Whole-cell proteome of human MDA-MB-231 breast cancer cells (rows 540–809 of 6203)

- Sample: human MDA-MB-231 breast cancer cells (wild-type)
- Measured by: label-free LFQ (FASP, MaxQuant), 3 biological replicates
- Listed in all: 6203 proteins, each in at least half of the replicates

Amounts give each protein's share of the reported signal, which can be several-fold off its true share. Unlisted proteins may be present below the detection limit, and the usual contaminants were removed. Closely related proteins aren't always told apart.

- CD59 CD59 glycoprotein	0.034%
- EIF3L Eukaryotic translation initiation factor 3 subunit L	0.034%
- USP9X Ubiquitin carboxyl-terminal hydrolase 9X	0.034%
- ARPC1B Actin-related protein 2/3 complex subunit 1B	0.034%
- CAD Multifunctional protein CAD	0.034%
- UPF1 Regulator of nonsense transcripts 1	0.034%
- HNRNPR Heterogeneous nuclear ribonucleoprotein R	0.034%
- HMGB2 High mobility group protein B2	0.034%
- ALDH2 Aldehyde dehydrogenase, mitochondrial	0.033%
- RPLP1 Large ribosomal subunit protein P1	0.033%
- EIF2S2 Eukaryotic translation initiation factor 2 subunit 2	0.033%
- KHDRBS1 KH domain-containing, RNA-binding, signal transduction-associated protein 1	0.033%
- COPE Coatomer subunit epsilon	0.033%
- CKAP5 Cytoskeleton-associated protein 5	0.033%
- CYFIP1 Cytoplasmic FMR1-interacting protein 1	0.033%
- ATL3 Atlastin-3	0.033%
- HNRNPUL1 Heterogeneous nuclear ribonucleoprotein U-like protein 1	0.033%
- ABCE1 ATP-binding cassette sub-family E member 1	0.033%
- MCM7 DNA replication licensing factor MCM7	0.033%
- ACAT1 Acetyl-CoA acetyltransferase, mitochondrial	0.033%
- PCMT1 Protein-L-isoaspartate(D-aspartate) O-methyltransferase	0.032%
- RPL35A Large ribosomal subunit protein eL33	0.032%
- SNRNP70 U1 small nuclear ribonucleoprotein 70 kDa	0.032%
- ANXA3 Annexin A3	0.032%
- SDHA Succinate dehydrogenase [ubiquinone] flavoprotein subunit, mitochondrial	0.032%
- PFKL ATP-dependent 6-phosphofructokinase, liver type	0.032%
- CNBP CCHC-type zinc finger nucleic acid binding protein	0.032%
- RPS26/RPS26P11 Small ribosomal subunit protein eS26	0.032%
- SSB Lupus La protein	0.032%
- GFPT1 Glutamine--fructose-6-phosphate aminotransferase [isomerizing] 1	0.032%
- FKBP3 Peptidyl-prolyl cis-trans isomerase FKBP3	0.032%
- EIF3M Eukaryotic translation initiation factor 3 subunit M	0.032%
- SMC1A Structural maintenance of chromosomes protein 1A	0.032%
- LAMP1 Lysosome-associated membrane glycoprotein 1	0.032%
- ETF1 Eukaryotic peptide chain release factor subunit 1	0.031%
- HNRNPF Heterogeneous nuclear ribonucleoprotein F	0.031%
- UBA6 Ubiquitin-like modifier-activating enzyme 6	0.031%
- EIF3I Eukaryotic translation initiation factor 3 subunit I	0.031%
- HNRNPA0 Heterogeneous nuclear ribonucleoprotein A0	0.031%
- EIF3F Eukaryotic translation initiation factor 3 subunit F	0.031%
- DNM2 Dynamin-2	0.031%
- HDLBP Vigilin	0.031%
- TTLL12 Tubulin--tyrosine ligase-like protein 12	0.031%
- PSMA3 Proteasome subunit alpha type-3	0.031%
- UBE2N Ubiquitin-conjugating enzyme E2 N	0.031%
- PRMT5 Protein arginine N-methyltransferase 5	0.031%
- RAB5C Ras-related protein Rab-5C	0.031%
- GNB2 Guanine nucleotide-binding protein G(I)/G(S)/G(T) subunit beta-2	0.031%
- IARS2 Isoleucine--tRNA ligase, mitochondrial	0.031%
- DKC1 H/ACA ribonucleoprotein complex subunit DKC1	0.031%
- TRAP1 Heat shock protein 75 kDa, mitochondrial	0.031%
- SERPINB6 Serpin B6	0.03%
- UQCRC1 Cytochrome b-c1 complex subunit 1, mitochondrial	0.03%
- DIAPH1 Protein diaphanous homolog 1	0.03%
- ST13/ST13P5/ST13P4 Hsc70-interacting protein	0.03%
- SERPINB1 Leukocyte elastase inhibitor	0.03%
- PSMC4 26S proteasome regulatory subunit 6B	0.03%
- PSMB2 Proteasome subunit beta type-2	0.03%
- PDHA1 Pyruvate dehydrogenase E1 component subunit alpha, somatic form, mitochondrial	0.03%
- TSN Translin	0.03%
- RAP1B/RAP1BL Ras-related protein Rap-1b	0.03%
- RAB14 Ras-related protein Rab-14	0.03%
- NUDC Nuclear migration protein nudC	0.03%
- SRSF2 Serine/arginine-rich splicing factor 2	0.03%
- MMP14 Matrix metalloproteinase-14	0.03%
- MTCH2 Mitochondrial carrier homolog 2	0.03%
- GLOD4 Glyoxalase domain-containing protein 4	0.029%
- PGLS 6-phosphogluconolactonase	0.029%
- FTL Ferritin light chain	0.029%
- HNRNPAB Heterogeneous nuclear ribonucleoprotein A/B	0.029%
- PNP Purine nucleoside phosphorylase	0.029%
- PSMD7 26S proteasome non-ATPase regulatory subunit 7	0.029%
- SF3B3 Splicing factor 3B subunit 3	0.029%
- DDX17 Probable ATP-dependent RNA helicase DDX17	0.029%
- TM9SF3 Transmembrane 9 superfamily member 3	0.029%
- NUDT5 ADP-sugar pyrophosphatase	0.029%
- CUL4B Cullin-4B	0.028%
- SRP72 Signal recognition particle subunit SRP72	0.028%
- ALDH18A1 Delta-1-pyrroline-5-carboxylate synthase	0.028%
- CPD Carboxypeptidase D	0.028%
- SLC1A5 Neutral amino acid transporter B(0)	0.028%
- STOML2 Stomatin-like protein 2, mitochondrial	0.028%
- EPHX1 Epoxide hydrolase 1	0.028%
- CYC1 Cytochrome c1, heme protein, mitochondrial	0.028%
- PDAP1 28 kDa heat- and acid-stable phosphoprotein	0.028%
- RTCB RNA-splicing ligase RtcB homolog	0.028%
- NUP155 Nuclear pore complex protein Nup155	0.028%
- ALYREF THO complex subunit 4	0.028%
- BZW1 eIF5-mimic protein 2	0.027%
- ECHS1 Enoyl-CoA hydratase, mitochondrial	0.027%
- COTL1 Coactosin-like protein	0.027%
- ABCF1 ATP-binding cassette sub-family F member 1	0.027%
- DLD Dihydrolipoyl dehydrogenase, mitochondrial	0.027%
- ANXA7 Annexin A7	0.027%
- NMES1 Normal mucosa of esophagus-specific gene 1 protein	0.027%
- KPNA2 Importin subunit alpha-1	0.027%
- NMT1 Glycylpeptide N-tetradecanoyltransferase 1	0.027%
- RPL30 Large ribosomal subunit protein eL30	0.027%
- UBE2L3 Ubiquitin-conjugating enzyme E2 L3	0.027%
- HARS1 Histidine--tRNA ligase, cytoplasmic	0.027%
- PSMD6 26S proteasome non-ATPase regulatory subunit 6	0.027%
- ATAD3A ATPase family AAA domain-containing protein 3A	0.027%
- CSNK2A1/CSNK2A3 Casein kinase II subunit alpha	0.027%
- DPP3 Dipeptidyl peptidase 3	0.027%
- RPS21 Small ribosomal subunit protein eS21	0.027%
- PLOD3 Multifunctional procollagen lysine hydroxylase and glycosyltransferase LH3	0.026%
- PSMD5 26S proteasome non-ATPase regulatory subunit 5	0.026%
- SEPTIN11 Septin-11	0.026%
- NNT NAD(P) transhydrogenase, mitochondrial	0.026%
- CPOX Oxygen-dependent coproporphyrinogen-III oxidase, mitochondrial	0.026%
- ACTR1A Alpha-centractin	0.026%
- SRP68 Signal recognition particle subunit SRP68	0.026%
- RALY RNA-binding protein Raly	0.026%
- PUF60 Poly(U)-binding-splicing factor PUF60	0.026%
- ARPC4 Actin-related protein 2/3 complex subunit 4	0.026%
- DDOST Dolichyl-diphosphooligosaccharide--protein glycosyltransferase 48 kDa subunit	0.026%
- LGALS3BP Galectin-3-binding protein	0.026%
- DNM1L Dynamin-1-like protein	0.026%
- SMC4 Structural maintenance of chromosomes protein 4	0.026%
- GSPT1 Eukaryotic peptide chain release factor GTP-binding subunit ERF3A	0.026%
- HADHB Trifunctional enzyme subunit beta, mitochondrial	0.026%
- TMEM43 Transmembrane protein 43	0.026%
- ERP44 Endoplasmic reticulum resident protein 44	0.026%
- SUMO3 Small ubiquitin-related modifier 3	0.026%
- PSPH Phosphoserine phosphatase	0.026%
- SEC31A Protein transport protein Sec31A	0.025%
- COX4I1 Cytochrome c oxidase subunit 4 isoform 1, mitochondrial	0.025%
- LMAN1 Protein ERGIC-53	0.025%
- TRIM25 E3 ubiquitin/ISG15 ligase TRIM25	0.025%
- YWHAH 14-3-3 protein eta	0.025%
- NCAPD2 Condensin complex subunit 1	0.025%
- MVP Major vault protein	0.025%
- P3H1 Prolyl 3-hydroxylase 1	0.025%
- SH3KBP1 SH3 domain-containing kinase-binding protein 1	0.025%
- EGFR Epidermal growth factor receptor	0.025%
- ANXA11 Annexin A11	0.025%
- TOP1 DNA topoisomerase 1	0.025%
- ATP6V1A V-type proton ATPase catalytic subunit A	0.025%
- ERLIN1 Erlin-1	0.025%
- NDUFS1 NADH-ubiquinone oxidoreductase 75 kDa subunit, mitochondrial	0.025%
- CARS1 Cysteine--tRNA ligase, cytoplasmic	0.025%
- GTPBP4 GTP-binding protein 4	0.025%
- EIF3G Eukaryotic translation initiation factor 3 subunit G	0.025%
- FAM120A Constitutive coactivator of PPAR-gamma-like protein 1	0.025%
- PDCD5 Programmed cell death protein 5	0.025%
- RSL1D1 Ribosomal L1 domain-containing protein 1	0.025%
- PFAS Phosphoribosylformylglycinamidine synthase	0.024%
- FH Fumarate hydratase, mitochondrial	0.024%
- SMC3 Structural maintenance of chromosomes protein 3	0.024%
- MARCKS Myristoylated alanine-rich C-kinase substrate	0.024%
- CNN3 Calponin-3	0.024%
- PNPLA6 Patatin-like phospholipase domain-containing protein 6	0.024%
- SAR1A Small COPII coat GTPase SAR1A	0.024%
- ALDH7A1 Alpha-aminoadipic semialdehyde dehydrogenase	0.024%
- SNRPD3 Small nuclear ribonucleoprotein Sm D3	0.024%
- PLOD1 Procollagen-lysine,2-oxoglutarate 5-dioxygenase 1	0.024%
- DCTN1 Dynactin subunit 1	0.024%
- UGGT1 UDP-glucose:glycoprotein glucosyltransferase 1	0.024%
- DYNC1LI1 Cytoplasmic dynein 1 light intermediate chain 1	0.024%
- AHSA1 Activator of 90 kDa heat shock protein ATPase homolog 1	0.024%
- FEN1 Flap endonuclease 1	0.024%
- EIF3D Eukaryotic translation initiation factor 3 subunit D	0.024%
- BTF3L4 Transcription factor BTF3 homolog 4	0.024%
- LAMP2 Lysosome-associated membrane glycoprotein 2	0.024%
- SFXN1 Sideroflexin-1	0.024%
- ANXA4 Annexin A4	0.024%
- PSMD12 26S proteasome non-ATPase regulatory subunit 12	0.024%
- TBCA Tubulin-specific chaperone A	0.024%
- RPS10-NUDT3 Small ribosomal subunit protein eS10	0.024%
- SRM Spermidine synthase	0.024%
- PEPD Xaa-Pro dipeptidase	0.024%
- ERH Enhancer of rudimentary homolog	0.024%
- SDCBP Syntenin-1	0.023%
- RPS27L Ribosomal protein eS27-like	0.023%
- CMPK1 UMP-CMP kinase	0.023%
- RPS23 Small ribosomal subunit protein uS12	0.023%
- ADH5 Alcohol dehydrogenase class-3	0.023%
- ARHGEF2 Rho guanine nucleotide exchange factor 2	0.023%
- CLTA Clathrin light chain A	0.023%
- ACSL4 Long-chain-fatty-acid--CoA ligase 4	0.023%
- ENO2 Gamma-enolase	0.023%
- HLA-DRB1 HLA class II histocompatibility antigen, DRB1 beta chain	0.023%
- SCRN1 Secernin-1	0.023%
- CTPS1 CTP synthase 1	0.023%
- G3BP2 Ras GTPase-activating protein-binding protein 2	0.023%
- SRSF6 Serine/arginine-rich splicing factor 6	0.023%
- CSNK2B Casein kinase II subunit beta	0.023%
- SNRPD2 Small nuclear ribonucleoprotein Sm D2	0.023%
- DHX30 ATP-dependent RNA helicase DHX30	0.023%
- ACOT7 Cytosolic acyl coenzyme A thioester hydrolase	0.023%
- AGPS Alkyldihydroxyacetonephosphate synthase, peroxisomal	0.023%
- DDX6 Probable ATP-dependent RNA helicase DDX6	0.023%
- COPG2 Coatomer subunit gamma-2	0.022%
- SNRPB/SNRPN Small nuclear ribonucleoprotein-associated proteins B and B'	0.022%
- PITRM1 Presequence protease, mitochondrial	0.022%
- HSD17B10 3-hydroxyacyl-CoA dehydrogenase type-2	0.022%
- MKI67 Proliferation marker protein Ki-67	0.022%
- EIF4B Eukaryotic translation initiation factor 4B	0.022%
- FAF2 FAS-associated factor 2	0.022%
- UBE2I SUMO-conjugating enzyme UBC9	0.022%
- SLC16A3 Monocarboxylate transporter 4	0.022%
- DDX1 ATP-dependent RNA helicase DDX1	0.022%
- SPAG9 C-Jun-amino-terminal kinase-interacting protein 4	0.022%
- CHMP4B Charged multivesicular body protein 4b	0.022%
- TMED10 Transmembrane emp24 domain-containing protein 10	0.022%
- CORO1B Coronin-1B	0.022%
- PTPN1 Tyrosine-protein phosphatase non-receptor type 1	0.022%
- DBI Acyl-CoA-binding protein	0.022%
- DYNC1I2 Cytoplasmic dynein 1 intermediate chain 2	0.022%
- FLII Protein flightless-1 homolog	0.022%
- CAPZA1 F-actin-capping protein subunit alpha-1	0.022%
- SBDS Ribosome maturation protein SBDS	0.022%
- RPL36 Large ribosomal subunit protein eL36	0.022%
- GPD2 Glycerol-3-phosphate dehydrogenase, mitochondrial	0.022%
- PGM3 Phosphoacetylglucosamine mutase	0.022%
- SF3A1 Splicing factor 3A subunit 1	0.022%
- EMD Emerin	0.022%
- RPS24 Small ribosomal subunit protein eS24	0.022%
- MCM5 DNA replication licensing factor MCM5	0.021%
- TRIM4 E3 ubiquitin-protein ligase TRIM4	0.021%
- ACOT9 Acyl-coenzyme A thioesterase 9, mitochondrial	0.021%
- RPL35 Large ribosomal subunit protein uL29	0.021%
- IFITM3 Interferon-induced transmembrane protein 3	0.021%
- NUP98 Nuclear pore complex protein Nup98-Nup96	0.021%
- ANLN Anillin	0.021%
- TNPO3 Transportin-3	0.021%
- DLAT Dihydrolipoyllysine-residue acetyltransferase component of pyruvate dehydrogenase complex, mitochondrial	0.021%
- CHD4 Chromodomain-helicase-DNA-binding protein 4	0.021%
- CYCS Cytochrome c	0.021%
- PSMB4 Proteasome subunit beta type-4	0.021%
- VDAC3 Non-selective voltage-gated ion channel VDAC3	0.021%
- LETM1 Mitochondrial proton/calcium exchanger protein	0.021%
- EIF4G2 Eukaryotic translation initiation factor 4 gamma 2	0.021%
- GMPS GMP synthase [glutamine-hydrolyzing]	0.021%
- DDX46 Probable ATP-dependent RNA helicase DDX46	0.021%
- NT5C2 Cytosolic purine 5'-nucleotidase	0.021%
- F3 Tissue factor	0.021%
- UBE2V1 Ubiquitin-conjugating enzyme E2 variant 1	0.021%
- OAT Ornithine aminotransferase, mitochondrial	0.021%
- GNA11 Guanine nucleotide-binding protein subunit alpha-11	0.021%
- AK1 Adenylate kinase isoenzyme 1	0.021%
- BCLAF1 Bcl-2-associated transcription factor 1	0.021%
- EEF1A2 Elongation factor 1-alpha 2	0.021%
- PCK2 Phosphoenolpyruvate carboxykinase [GTP], mitochondrial	0.021%
- BRIX1 Ribosome biogenesis protein BRX1 homolog	0.021%
- SURF4 Surfeit locus protein 4	0.021%
- P4HA1 Prolyl 4-hydroxylase subunit alpha-1	0.021%
- NANS N-acetylneuraminate-9-phosphate synthase	0.021%
- HGS Hepatocyte growth factor-regulated tyrosine kinase substrate	0.021%
- TCOF1 Treacle protein	0.021%
- ATP5PB ATP synthase peripheral stalk subunit b, mitochondrial	0.021%
- GMFB Glia maturation factor beta	0.021%
- TPBG Trophoblast glycoprotein	0.02%
- TES Testin	0.02%
- GRPEL1 GrpE protein homolog 1, mitochondrial	0.02%
- DLST Dihydrolipoyllysine-residue succinyltransferase component of 2-oxoglutarate dehydrogenase complex, mitochondrial	0.02%
- RNPEP Aminopeptidase B	0.02%
- RBBP4 Histone-binding protein RBBP4	0.02%
- SUB1 Activated RNA polymerase II transcriptional coactivator p15	0.02%
- EIF1 Eukaryotic translation initiation factor 1	0.02%
- AK2 Adenylate kinase 2, mitochondrial	0.02%
- PXN Paxillin	0.02%
- MRPL12	0.02%
- CRK Adapter molecule crk	0.02%
- KLC2 Kinesin light chain 2	0.02%
- PRKAR2A cAMP-dependent protein kinase type II-alpha regulatory subunit	0.02%
- THBS1 Thrombospondin-1	0.02%
- NSUN2 RNA cytosine C(5)-methyltransferase NSUN2	0.02%
- NPLOC4 Nuclear protein localization protein 4 homolog	0.02%
- OXSR1 Serine/threonine-protein kinase OSR1	0.02%